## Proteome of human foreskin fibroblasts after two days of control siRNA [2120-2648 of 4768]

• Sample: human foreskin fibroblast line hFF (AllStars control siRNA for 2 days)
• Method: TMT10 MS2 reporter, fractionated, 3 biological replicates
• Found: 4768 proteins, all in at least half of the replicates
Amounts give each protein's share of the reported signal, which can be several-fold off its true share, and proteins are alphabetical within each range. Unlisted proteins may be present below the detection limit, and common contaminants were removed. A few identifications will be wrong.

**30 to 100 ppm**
• AACS, Acetoacetyl-CoA synthetase
• AAMDC, Mth938 domain-containing protein
• AAMP, Angio-associated migratory cell protein
• AASDHPPT, L-aminoadipate-semialdehyde dehydrogenase-phosphopantetheinyl transferase
• ABCC1, Multidrug resistance-associated protein 1
• ABHD10, Palmitoyl-protein thioesterase ABHD10, mitochondrial
• ABHD11, sn-1-specific diacylglycerol lipase ABHD11
• ACACA, Acetyl-CoA carboxylase 1
• ACAN, Aggrecan core protein
• ACTR10, Actin-related protein 10
• ADI1, Acireductone dioxygenase
• AFAP1, Actin filament-associated protein 1
• AGFG1, Arf-GAP domain and FG repeat-containing protein 1
• AGL, Glycogen debranching enzyme
• AGO2, Protein argonaute-2
• AHCTF1, Protein ELYS
• AKAP13, A-kinase anchor protein 13
• AKT1, RAC-alpha serine/threonine-protein kinase
• AKT2, RAC-beta serine/threonine-protein kinase
• ALDOC, Fructose-bisphosphate aldolase C
• ANKMY2, Ankyrin repeat and MYND domain-containing protein 2
• ANKRD13A, Ankyrin repeat domain-containing protein 13A
• ANLN, Anillin
• ANO6, Anoctamin-6
• ANTXR1, Anthrax toxin receptor 1
• AP2S1, AP-2 complex subunit sigma
• AP3S1, AP-3 complex subunit sigma-1
• APOL2, Apolipoprotein L2
• APOOL, MICOS complex subunit MIC27
• ARFGAP1, ADP-ribosylation factor GTPase-activating protein 1
• ARGLU1, Arginine and glutamate-rich protein 1
• ARHGAP10, Rho GTPase-activating protein 10
• ARHGAP35, Rho GTPase-activating protein 35
• ARHGEF40, Rho guanine nucleotide exchange factor 40
• ARIH1, E3 ubiquitin-protein ligase ARIH1
• ARMCX1, Armadillo repeat-containing X-linked protein 1
• ARMCX3, Armadillo repeat-containing X-linked protein 3
• ARPC5L, Actin-related protein 2/3 complex subunit 5-like protein
• ATAD1, Outer mitochondrial transmembrane helix translocase
• ATL2, Atlastin-2
• ATP2B3, Plasma membrane calcium-transporting ATPase 3
• ATP5F1E/ATP5F1EP2, ATP synthase F(1) complex subunit epsilon, mitochondrial
• ATP5MG, ATP synthase F(0) complex subunit g, mitochondrial
• AUP1, Lipid droplet-regulating VLDL assembly factor AUP1
• AXL, Tyrosine-protein kinase receptor UFO
• BABAM1, BRISC and BRCA1-A complex member 1
• BABAM2, BRISC and BRCA1-A complex member 2
• BAG3, BAG family molecular chaperone regulator 3
• BAG5, BAG family molecular chaperone regulator 5
• BAX, Apoptosis regulator BAX
• BCAP29, B-cell receptor-associated protein 29
• BCAS2, Pre-mRNA-splicing factor SPF27
• BCL10, B-cell lymphoma/leukemia 10
• C11orf98, Uncharacterized protein C11orf98
• CACNA2D1, Voltage-dependent calcium channel subunit alpha-2/delta-1
• CANT1, Soluble calcium-activated nucleotidase 1
• CAV2, Caveolin-2
• CBFB, Core-binding factor subunit beta
• CBX1, Chromobox protein homolog 1
• CCAR1, Cell division cycle and apoptosis regulator protein 1
• CCDC12, Coiled-coil domain-containing protein 12
• CCDC22, Coiled-coil domain-containing protein 22
• CCDC25, Coiled-coil domain-containing protein 25
• CCDC80, Coiled-coil domain-containing protein 80
• CCDC86, Coiled-coil domain-containing protein 86
• CD151, CD151 antigen
• CD46, Membrane cofactor protein
• CDC42EP4, Cdc42 effector protein 4
• CDK5, Cyclin-dependent kinase 5
• CEBPZ, CCAAT/enhancer-binding protein zeta
• CEP290, Centrosomal protein of 290 kDa
• CHMP3, Charged multivesicular body protein 3
• CIAO1, Probable cytosolic iron-sulfur protein assembly protein CIAO1
• CIAPIN1, Anamorsin
• CIP2A, Protein CIP2A
• CISD1, CDGSH iron-sulfur domain-containing protein 1
• CISD2, CDGSH iron-sulfur domain-containing protein 2
• CLCC1, Chloride channel CLIC-like protein 1
• CLMP, CXADR-like membrane protein
• CLTB, Clathrin light chain B
• CMAS, N-acylneuraminate cytidylyltransferase
• CMBL, Carboxymethylenebutenolidase homolog
• COL5A2, Collagen alpha-2(V) chain
• COMMD7, COMM domain-containing protein 7
• COPS8, COP9 signalosome complex subunit 8
• COX6B1, Cytochrome c oxidase subunit 6B1
• CPOX, Oxygen-dependent coproporphyrinogen-III oxidase, mitochondrial
• CPSF2, Cleavage and polyadenylation specificity factor subunit 2
• CPSF6, Cleavage and polyadenylation specificity factor subunit 6
• CPSF7, Cleavage and polyadenylation specificity factor subunit 7
• CREB1/ATF1, Cyclic AMP-responsive element-binding protein 1
• CRIP1, Cysteine-rich protein 1
• CROCC, Rootletin
• CSNK1A1, Casein kinase I isoform alpha
• CSTF3, Cleavage stimulation factor subunit 3
• CTBP1, C-terminal-binding protein 1
• CTTNBP2NL, CTTNBP2 N-terminal-like protein
• CYB5B, Cytochrome b5 type B
• CYRIB, CYFIP-related Rac1 interactor B
• DAG1, Dystroglycan 1
• DAZAP1, DAZ-associated protein 1
• DCAF7, DDB1- and CUL4-associated factor 7
• DCXR, L-xylulose reductase
• DDAH2, Putative hydrolase DDAH2
• DDX39A, ATP-dependent RNA helicase DDX39A
• DDX47, Probable ATP-dependent RNA helicase DDX47
• DDX50, ATP-dependent RNA helicase DDX50
• DFFA, DNA fragmentation factor subunit alpha
• DGKA, Diacylglycerol kinase alpha
• DHX16, Pre-mRNA-splicing factor ATP-dependent RNA helicase DHX16
• DHX29, ATP-dependent RNA helicase DHX29
• DIAPH2, Protein diaphanous homolog 2
• DIAPH3, Protein diaphanous homolog 3
• DIMT1, Dimethyladenosine transferase
• DKK3, Dickkopf-related protein 3
• DLGAP4, Disks large-associated protein 4
• DNAAF10, Dynein axonemal assembly factor 10
• DNAJA3, DnaJ homolog subfamily A member 3, mitochondrial
• DNAJB12, DnaJ homolog subfamily B member 12
• DNAJC10, DnaJ homolog subfamily C member 10
• DNAJC11, DnaJ homolog subfamily C member 11
• DNTTIP2, Deoxynucleotidyltransferase terminal-interacting protein 2
• DPM1, Dolichol-phosphate mannosyltransferase subunit 1
• DPP7, Dipeptidyl peptidase 2
• DRG2, Developmentally-regulated GTP-binding protein 2
• EDC3, Enhancer of mRNA-decapping protein 3
• EFEMP2, EGF-containing fibulin-like extracellular matrix protein 2
• EHBP1, EH domain-binding protein 1
• EHHADH, Peroxisomal bifunctional enzyme
• EIF2AK4, eIF-2-alpha kinase GCN2
• EIF2B2, Translation initiation factor eIF2B subunit beta
• EIF2B4, Translation initiation factor eIF2B subunit delta
• EIF2B5, Translation initiation factor eIF2B subunit epsilon
• EIF4E2, Eukaryotic translation initiation factor 4E type 2
• EIPR1, EARP and GARP complex-interacting protein 1
• ELAC2, Zinc phosphodiesterase ELAC protein 2
• EMC7, Endoplasmic reticulum membrane protein complex subunit 7
• ENOPH1, Enolase-phosphatase E1
• EPB41L3, Band 4.1-like protein 3
• ERGIC2, Endoplasmic reticulum-Golgi intermediate compartment protein 2
• ETFDH, Electron transfer flavoprotein-ubiquinone oxidoreductase, mitochondrial
• EXOC1, Exocyst complex component 1
• EXOC8, Exocyst complex component 8
• EXOSC1, Exosome complex component CSL4
• EXOSC8, Exosome complex component RRP43
• EXOSC9, Exosome complex component RRP45
• F3, Tissue factor
• FAF1, FAS-associated factor 1
• FAHD1, Oxaloacetate tautomerase FAHD1, mitochondrial
• FAM91A1, Protein FAM91A1
• FAS, Tumor necrosis factor receptor superfamily member 6
• FGF2, Fibroblast growth factor 2
• FILIP1L, Filamin A-interacting protein 1-like
• FKBP5, Peptidyl-prolyl cis-trans isomerase FKBP5
• FKBP7, Peptidyl-prolyl cis-trans isomerase FKBP7
• FN3KRP, Ketosamine-3-kinase
• FNBP1, Formin-binding protein 1
• FNBP4, Formin-binding protein 4
• FNTA, Protein farnesyltransferase/geranylgeranyltransferase type-1 subunit alpha
• FOXK1, Forkhead box protein K1
• FTH1, Ferritin heavy chain
• FUT8, Alpha-(1,6)-fucosyltransferase
• FXR2, RNA-binding protein FXR2
• FYTTD1, UAP56-interacting factor
• GABARAPL2, Gamma-aminobutyric acid receptor-associated protein-like 2
• GAPVD1, GTPase-activating protein and VPS9 domain-containing protein 1
• GAR1, H/ACA ribonucleoprotein complex subunit 1
• GATD3, Glutamine amidotransferase-like class 1 domain-containing protein 3, mitochondrial
• GIT2, ARF GTPase-activating protein GIT2
• GK/GK3, Glycerol kinase
• GLYR1, Cytokine-like nuclear factor N-PAC
• GMDS, GDP-mannose 4,6 dehydratase
• GMPPA, Mannose-1-phosphate guanylyltransferase regulatory subunit alpha
• GNAI3, Guanine nucleotide-binding protein G(i) subunit alpha-3
• GNE, Bifunctional UDP-N-acetylglucosamine 2-epimerase/N-acetylmannosamine kinase
• GNG12, Guanine nucleotide-binding protein G(I)/G(S)/G(O) subunit gamma-12
• GNPNAT1, Glucosamine 6-phosphate N-acetyltransferase
• GOLGA2, Golgin subfamily A member 2
• GOLGA5, Golgin subfamily A member 5
• GSPT2, Eukaryotic peptide chain release factor GTP-binding subunit ERF3B
• GTF2F1, General transcription factor IIF subunit 1
• GTF3C1, General transcription factor 3C polypeptide 1
• H6PD, GDH/6PGL endoplasmic bifunctional protein
• HACD2, Very-long-chain (3R)-3-hydroxyacyl-CoA dehydratase 2
• HACD3, Very-long-chain (3R)-3-hydroxyacyl-CoA dehydratase 3
• HAGH, Hydroxyacylglutathione hydrolase, mitochondrial
• HDAC2, Histone deacetylase 2
• HIBADH, 3-hydroxyisobutyrate dehydrogenase, mitochondrial
• HMGA2, High mobility group protein HMGI-C
• HOMER3, Homer protein homolog 3
• HSD17B11, Estradiol 17-beta-dehydrogenase 11
• HSPA13, Heat shock 70 kDa protein 13
• IAH1, Isoamyl acetate-hydrolyzing esterase 1 homolog
• IDH3G, Isocitrate dehydrogenase [NAD] subunit gamma, mitochondrial
• IFIT3, Interferon-induced protein with tetratricopeptide repeats 3
• IFIT5, Interferon-induced protein with tetratricopeptide repeats 5
• IFT27, Intraflagellar transport protein 27 homolog
• IGFBP3, Insulin-like growth factor-binding protein 3
• IKBKB, Inhibitor of nuclear factor kappa-B kinase subunit beta
• ILVBL, 2-hydroxyacyl-CoA lyase 2
• IQGAP2, Ras GTPase-activating-like protein IQGAP2
• IRF2BPL, Probable E3 ubiquitin-protein ligase IRF2BPL
• ITSN1, Intersectin-1
• JPT1, Jupiter microtubule associated homolog 1
• KDM1A, Lysine-specific histone demethylase 1A
• KIF4A/KIF4B, Chromosome-associated kinesin KIF4A
• KLC2, Kinesin light chain 2
• LAMTOR1, Ragulator complex protein LAMTOR1
• LAMTOR2, Ragulator complex protein LAMTOR2
• LANCL2, LanC-like protein 2
• LARP6, La-related protein 6
• LARP7, La-related protein 7
• LARS2, Leucine--tRNA ligase, mitochondrial
• LBR, Delta(14)-sterol reductase LBR
• LCLAT1, Lysocardiolipin acyltransferase 1
• LEMD3, Inner nuclear membrane protein Man1
• LIG3, DNA ligase 3
• LMF2, Lipase maturation factor 2
• LPCAT2, Lysophosphatidylcholine acyltransferase 2
• LRCH3, DISP complex protein LRCH3
• LRRC57, Leucine-rich repeat-containing protein 57
• LRRC8A, Volume-regulated anion channel subunit LRRC8A
• LYPLA1, Acyl-protein thioesterase 1
• LYPLA2, Acyl-protein thioesterase 2
• LZIC, Protein LZIC
• MACROH2A2, Core histone macro-H2A.2
• MAP1S, Microtubule-associated protein 1S
• MAP2K4, Dual specificity mitogen-activated protein kinase kinase 4
• MARK2, Serine/threonine-protein kinase MARK2
• MCCC2, Methylcrotonoyl-CoA carboxylase beta chain, mitochondrial
• MCMBP, Mini-chromosome maintenance complex-binding protein
• MCRIP1, Mapk-regulated corepressor-interacting protein 1
• MFAP1, Microfibrillar-associated protein 1
• MFN1, Mitofusin-1
• MGLL, Monoglyceride lipase
• MGST1, Microsomal glutathione S-transferase 1
• MOB1A/MOB1B, MOB kinase activator 1A
• MON2, Protein MON2 homolog
• MPHOSPH10, U3 small nucleolar ribonucleoprotein protein MPP10
• MPZL1, Myelin protein zero-like protein 1
• MRE11, Double-strand break repair protein MRE11
• MRI1, Methylthioribose-1-phosphate isomerase
• MRPL24, Large ribosomal subunit protein uL24m
• MRPL3, Large ribosomal subunit protein uL3m
• MRPL45, Large ribosomal subunit protein mL45
• MRPL47, Large ribosomal subunit protein uL29m
• MRPL58, Large ribosomal subunit protein mL62
• MRPS22, Small ribosomal subunit protein mS22
• MRPS31, Small ribosomal subunit protein mS31
• MRPS5, Small ribosomal subunit protein uS5m
• MRPS9, Small ribosomal subunit protein uS9m
• MT1E, Metallothionein-1E
• MTCH1, Mitochondrial carrier homolog 1
• MTOR, Serine/threonine-protein kinase mTOR
• MTR, Methionine synthase
• MTX1, Metaxin-1
• MVD, Diphosphomevalonate decarboxylase
• MVK, Mevalonate kinase
• MYCBP2, E3 ubiquitin-protein ligase MYCBP2
• MYD88, Myeloid differentiation primary response protein MyD88
• MYO10, Unconventional myosin-X
• NAV1, Neuron navigator 1
• NBAS, NBAS subunit of NRZ tethering complex
• NCDN, Neurochondrin
• NCSTN, Nicastrin
• NDC80, Kinetochore protein NDC80 homolog
• NDRG3, Protein NDRG3
• NDUFA8, NADH dehydrogenase [ubiquinone] 1 alpha subcomplex subunit 8
• NDUFB10, NADH dehydrogenase [ubiquinone] 1 beta subcomplex subunit 10
• NDUFB11, NADH dehydrogenase [ubiquinone] 1 beta subcomplex subunit 11, mitochondrial
• NDUFB4, NADH dehydrogenase [ubiquinone] 1 beta subcomplex subunit 4
• NDUFB9, NADH dehydrogenase [ubiquinone] 1 beta subcomplex subunit 9
• NDUFS4, NADH dehydrogenase [ubiquinone] iron-sulfur protein 4, mitochondrial
• NDUFS5, NADH dehydrogenase [ubiquinone] iron-sulfur protein 5
• NDUFS6, NADH dehydrogenase [ubiquinone] iron-sulfur protein 6, mitochondrial
• NDUFS7, NADH dehydrogenase [ubiquinone] iron-sulfur protein 7, mitochondrial
• NDUFS8, NADH dehydrogenase [ubiquinone] iron-sulfur protein 8, mitochondrial
• NDUFV2, NADH dehydrogenase [ubiquinone] flavoprotein 2, mitochondrial
• NECTIN2, Nectin-2
• NEDD8, Ubiquitin-like protein NEDD8
• NHERF2, Na(+)/H(+) exchange regulatory cofactor NHE-RF2
• NID1, Nidogen-1
• NIFK, MKI67 FHA domain-interacting nucleolar phosphoprotein
• NIPSNAP3A, Protein NipSnap homolog 3A
• NOB1, RNA-binding protein NOB1
• NOL6, Nucleolar protein 6
• NOL9, Polynucleotide 5'-hydroxyl-kinase NOL9
• NOM1, Nucleolar MIF4G domain-containing protein 1
• NOP14, Nucleolar protein 14
• NOTCH2, Neurogenic locus notch homolog protein 2
• NPC1, NPC intracellular cholesterol transporter 1
• NPTN, Neuroplastin
• NR3C1, Glucocorticoid receptor
• NSA2, Ribosome biogenesis protein NSA2 homolog
• NSD1, Histone-lysine N-methyltransferase, H3 lysine-36 specific
• NSDHL, Sterol-4-alpha-carboxylate 3-dehydrogenase, decarboxylating
• NT5DC1, 5'-nucleotidase domain-containing protein 1
• NT5DC2, 5'-nucleotidase domain-containing protein 2
• NTPCR, Cancer-related nucleoside-triphosphatase
• NUCKS1, Nuclear ubiquitous casein and cyclin-dependent kinase substrate 1
• NUDCD2, NudC domain-containing protein 2
• NUDT9, ADP-ribose pyrophosphatase, mitochondrial
• NUMBL, Numb-like protein
• NUP188, Nucleoporin NUP188
• NUP43, Nucleoporin Nup43
• NXN, Nucleoredoxin
• OCC1, Overexpressed in colon carcinoma 1 protein
• OGFR, Opioid growth factor receptor
• OSTF1, Osteoclast-stimulating factor 1
• P3H4, Endoplasmic reticulum protein SC65
• PAF1, RNA polymerase II-associated factor 1 homolog
• PAFAH1B2, Platelet-activating factor acetylhydrolase IB subunit alpha2
• PAM16, Mitochondrial import inner membrane translocase subunit TIM16
• PAWR, PRKC apoptosis WT1 regulator protein
• PBDC1, Protein PBDC1
• PCBD1, Pterin-4-alpha-carbinolamine dehydratase
• PCID2, PCI domain-containing protein 2
• PDGFRA, Platelet-derived growth factor receptor alpha
• PDHX, Pyruvate dehydrogenase protein X component, mitochondrial
• PDLIM2, PDZ and LIM domain protein 2
• PDPR, Pyruvate dehydrogenase phosphatase regulatory subunit, mitochondrial
• PELO, Protein pelota homolog
• PELP1, Proline-, glutamic acid- and leucine-rich protein 1
• PGAM5, Serine/threonine-protein phosphatase PGAM5, mitochondrial
• PGRMC2, Membrane-associated progesterone receptor component 2
• PHF6, PHD finger protein 6
• PIGT, GPI-anchor transamidase component PIGT
• PIK3C3, Phosphatidylinositol 3-kinase catalytic subunit type 3
• PLA2G15, Lysosomal phospholipase A and acyltransferase
• PLCD1, 1-phosphatidylinositol 4,5-bisphosphate phosphodiesterase delta-1
• PLD3, 5'-3' exonuclease PLD3
• PMM1, Phosphomannomutase 1
• POGLUT1, Protein O-glucosyltransferase 1
• POGLUT2, Protein O-glucosyltransferase 2
• POLDIP2, Polymerase delta-interacting protein 2
• POM121C, Nuclear envelope pore membrane protein POM 121C
• PON2, Serum paraoxonase/arylesterase 2
• PPP2R1B, Serine/threonine-protein phosphatase 2A 65 kDa regulatory subunit A beta isoform
• PPP2R5E, Serine/threonine-protein phosphatase 2A 56 kDa regulatory subunit epsilon isoform
• PPP6R3, Serine/threonine-protein phosphatase 6 regulatory subunit 3
• PRAF2, PRA1 family protein 2
• PRC1, Protein regulator of cytokinesis 1
• PRCC, Proline-rich protein PRCC
• PRKCD, Protein kinase C delta type
• PRKRA, Interferon-inducible double-stranded RNA-dependent protein kinase activator A
• PRPF3, U4/U6 small nuclear ribonucleoprotein Prp3
• PRPF31, U4/U6 small nuclear ribonucleoprotein Prp31
• PRPF38B, Pre-mRNA-splicing factor 38B
• PRPSAP1, Phosphoribosyl pyrophosphate synthase-associated protein 1
• PRSS23, Serine protease 23
• PSMD7, 26S proteasome non-ATPase regulatory subunit 7
• PSMF1, Proteasome inhibitor PI31 subunit
• PSMG2, Proteasome assembly chaperone 2
• PTCD3, Small ribosomal subunit protein mS39
• PTGS2, Prostaglandin G/H synthase 2
• PTP4A2, Protein tyrosine phosphatase type IVA 2
• PTPA, Serine/threonine-protein phosphatase 2A activator
• PTPN9, Tyrosine-protein phosphatase non-receptor type 9
• PTRHD1, Putative peptidyl-tRNA hydrolase PTRHD1
• PURA, Transcriptional activator protein Pur-alpha
• PURB, Transcriptional regulator protein Pur-beta
• PWP1, Periodic tryptophan protein 1 homolog
• PYCR2, Pyrroline-5-carboxylate reductase 2
• PYM1, Partner of Y14 and mago
• QKI, KH domain-containing RNA-binding protein QKI
• QSOX1, Sulfhydryl oxidase 1
• RAB12, Ras-related protein Rab-12
• RAB5A, Ras-related protein Rab-5A
• RAB8A, Ras-related protein Rab-8A
• RAB9A, Ras-related protein Rab-9A
• RABGGTA, Geranylgeranyl transferase type-2 subunit alpha
• RABL6, Rab-like protein 6
• RAD21, Double-strand-break repair protein rad21 homolog
• RAD23A, UV excision repair protein RAD23 homolog A
• RALGPS2, Ras-specific guanine nucleotide-releasing factor RalGPS2
• RAPH1, Ras-associated and pleckstrin homology domains-containing protein 1
• RBFOX2, RNA binding protein fox-1 homolog 2
• RBM10, RNA-binding protein 10
• RBM26, RNA-binding protein 26
• RBM28, RNA-binding protein 28
• RCC1, Regulator of chromosome condensation
• RCL1, RNA 3'-terminal phosphate cyclase-like protein
• RELA, Transcription factor p65
• RER1, Protein RER1
• RGS10, Regulator of G-protein signaling 10
• RHEB, GTP-binding protein Rheb
• RHOT2, Mitochondrial Rho GTPase 2
• RIN1, Ras and Rab interactor 1
• RIOK2, Serine/threonine-protein kinase RIO2
• RIPOR1, Rho family-interacting cell polarization regulator 1
• RNASEH2A, Ribonuclease H2 subunit A
• RND3, Rho-related GTP-binding protein RhoE
• RRAGA/RRAGB, Ras-related GTP-binding protein A
• RTF2, Replication termination factor 2
• RUFY1, RUN and FYVE domain-containing protein 1
• RWDD1, RWD domain-containing protein 1
• SACS, Sacsin
• SAFB2, Scaffold attachment factor B2
• SAP30BP, SAP30-binding protein
• SASH1, SAM and SH3 domain-containing protein 1
• SCCPDH, Saccharopine dehydrogenase-like oxidoreductase
• SCYL2, SCY1-like protein 2
• SDAD1, Protein SDA1 homolog
• SDF2L1, Stromal cell-derived factor 2-like protein 1
• SEC11A, Signal peptidase complex catalytic subunit SEC11A
• SEC24A, Protein transport protein Sec24A
• SEH1L, Nucleoporin SEH1
• SEL1L, Protein sel-1 homolog 1
• SELENBP1, Methanethiol oxidase
• SELENOF, Selenoprotein F
• SEPHS1, Selenide, water dikinase 1
• SEPTIN3, Neuronal-specific septin-3
• SETD3, Actin-histidine N-methyltransferase
• SETD7, Histone-lysine N-methyltransferase SETD7
• SF3A2, Splicing factor 3A subunit 2
• SFRP1, Secreted frizzled-related protein 1
• SFXN1, Sideroflexin-1
• SGPL1, Sphingosine-1-phosphate lyase 1
• SH3GLB2, Endophilin-B2
• SHC1, SHC-transforming protein 1
• SLC25A20, Mitochondrial carnitine/acylcarnitine carrier protein
• SLC27A4, Long-chain fatty acid transport protein 4
• SLC30A1, Proton-coupled zinc antiporter SLC30A1
• SLC35B2, Adenosine 3'-phospho 5'-phosphosulfate transporter 1
• SLC7A1, High affinity cationic amino acid transporter 1
• SLC7A5, Large neutral amino acids transporter small subunit 1
• SLIRP, SRA stem-loop-interacting RNA-binding protein, mitochondrial
• SLIT2, Slit homolog 2 protein
• SMAD3, Mothers against decapentaplegic homolog 3
• SMARCC1, SWI/SNF complex subunit SMARCC1
• SMARCE1, SWI/SNF-related matrix-associated actin-dependent regulator of chromatin subfamily E member 1
• SNRNP40, U5 small nuclear ribonucleoprotein 40 kDa protein
• SNRPC, U1 small nuclear ribonucleoprotein C
• SORBS3, Vinexin
• SORD, Sorbitol dehydrogenase
• SPCS1, Signal peptidase complex subunit 1
• SPEN, Msx2-interacting protein
• SPTLC2, Serine palmitoyltransferase 2
• SRGAP2/SRGAP2B/SRGAP2C, SLIT-ROBO Rho GTPase-activating protein 2
• SRPK2, SRSF protein kinase 2
• SRPX2, Sushi repeat-containing protein SRPX2
• SRSF10, Serine/arginine-rich splicing factor 10
• SRSF2, Serine/arginine-rich splicing factor 2
• SRSF5, Serine/arginine-rich splicing factor 5
• STAG2, Cohesin subunit SA-2
• STING1, Stimulator of interferon genes protein
• STK39, STE20/SPS1-related proline-alanine-rich protein kinase
• STRIP1, Striatin-interacting protein 1
• STRN4, Striatin-4
• STUB1, E3 ubiquitin-protein ligase CHIP
• SUMF2, Inactive C-alpha-formylglycine-generating enzyme 2
• SUMO1, Small ubiquitin-related modifier 1
• SUN1, SUN domain-containing protein 1
• SUPT5H, Transcription elongation factor SPT5
• SYAP1, Synapse-associated protein 1
• SYMPK, Symplekin
• SYNE3, Nesprin-3
• TAOK1, Serine/threonine-protein kinase TAO1
• TBC1D2, TBC1 domain family member 2A
• TBC1D23, TBC1 domain family member 23
• TBC1D2B, TBC1 domain family member 2B
• TBC1D9B, TBC1 domain family member 9B
• TBL3, Transducin beta-like protein 3
• TBX3/TBX2, T-box transcription factor TBX3
• TCAF1, TRPM8 channel-associated factor 1
• THY1, Thy-1 membrane glycoprotein
• THYN1, Thymocyte nuclear protein 1
• TIGAR, Fructose-2,6-bisphosphatase TIGAR
• TIMM13, Mitochondrial import inner membrane translocase subunit Tim13
• TIMM50, Mitochondrial import inner membrane translocase subunit TIM50
• TIMP2, Metalloproteinase inhibitor 2
• TMBIM6, Bax inhibitor 1
• TMED5, Transmembrane emp24 domain-containing protein 5
• TMEM165, Putative divalent cation/proton antiporter TMEM165
• TMEM33, Transmembrane protein 33
• TMF1, TATA element modulatory factor
• TNPO3, Transportin-3
• TOM1, Target of Myb1 membrane trafficking protein
• TRA2A, Transformer-2 protein homolog alpha
• TRAPPC3, Trafficking protein particle complex subunit 3
• TRIM21, E3 ubiquitin-protein ligase TRIM21
• TRIO, Triple functional domain protein
• TRIP13, Pachytene checkpoint protein 2 homolog
• TRIP4, Activating signal cointegrator 1
• TRIR, Telomerase RNA component interacting RNase
• TSPO, Translocator protein
• TST, Thiosulfate sulfurtransferase
• TTC1, Tetratricopeptide repeat protein 1
• TTC4, Tetratricopeptide repeat protein 4
• TUBA4A, Tubulin alpha-4A chain
• TUBG1/TUBG2, Tubulin gamma-1 chain
• TXNDC9, Thioredoxin domain-containing protein 9
• UBASH3B, Ubiquitin-associated and SH3 domain-containing protein B
• UBE2G1, Ubiquitin-conjugating enzyme E2 G1
• UBE2L5/UBE2L3, Ubiquitin-conjugating enzyme E2 L5
• UBE3C, Ubiquitin-protein ligase E3C
• UBFD1, Ubiquitin domain-containing protein UBFD1
• UBLCP1, Ubiquitin-like domain-containing CTD phosphatase 1
• UCHL5, Ubiquitin carboxyl-terminal hydrolase
• UCK2, Uridine-cytidine kinase 2
• UFM1, Ubiquitin-fold modifier 1
• UPF2, Regulator of nonsense transcripts 2
• URB1, Nucleolar pre-ribosomal-associated protein 1
• USP39, Ubiquitin carboxyl-terminal hydrolase 39
• VASN, Vasorin
• VEGFC, Vascular endothelial growth factor C
• VKORC1, Vitamin K epoxide reductase complex subunit 1
• VPS16, Vacuolar protein sorting-associated protein 16 homolog
• VPS26C, Vacuolar protein sorting-associated protein 26C
• VPS28, Vacuolar protein sorting-associated protein 28 homolog
• VPS33A, Vacuolar protein sorting-associated protein 33A
• VPS35L, VPS35 endosomal protein-sorting factor-like
• VPS45, Vacuolar protein sorting-associated protein 45
• VPS50, Syndetin
• VPS53, Vacuolar protein sorting-associated protein 53 homolog
• WASH3P/WASH2P/WASHC1/…, Putative WAS protein family homolog 3
• WDR12, Ribosome biogenesis protein WDR12
• WDR18, WD repeat-containing protein 18
• WDR26, WD repeat-containing protein 26
• WDR3, WD repeat-containing protein 3
• WDR44, WD repeat-containing protein 44
• WDR82, WD repeat-containing protein 82
• WFS1, Wolframin
• YME1L1, ATP-dependent zinc metalloprotease YME1L1
• YTHDF3, YTH domain-containing family protein 3
• ZC3H7B, Zinc finger CCCH domain-containing protein 7B
• ZNF207, BUB3-interacting and GLEBS motif-containing protein ZNF207
• ZRANB2, Zinc finger Ran-binding domain-containing protein 2
• ZZEF1, Zinc finger ZZ-type and EF-hand domain-containing protein 1